Succinate dehydrogenase [ubiquinone] flavoprotein subunit mitochondrial (Sdha) in Mesocricetus auratus

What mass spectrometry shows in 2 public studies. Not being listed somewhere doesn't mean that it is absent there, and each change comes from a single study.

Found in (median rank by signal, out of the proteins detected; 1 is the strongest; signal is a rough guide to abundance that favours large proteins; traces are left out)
- BHK-21 cells — #180 of 7000 (1 study)
- inferior colliculus — #180 of 5000 (1 study)

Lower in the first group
- hamster BHK-21 fibroblast cells; 4 °C cold exposure vs 37 °C: 1.5x (n=4)